SARDH, Sarcosine dehydrogenase, Gallus gallus [A0A1D5PG15]

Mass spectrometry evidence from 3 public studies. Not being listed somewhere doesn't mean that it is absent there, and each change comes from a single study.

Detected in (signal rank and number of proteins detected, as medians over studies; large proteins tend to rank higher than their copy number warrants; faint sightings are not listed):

skeletal muscle; no. 390 of 1000 (1 study)
liver; no. 810 of 3300 (2 studies, 680 to 940)
brain; no. 2800 of 6300 (1 study)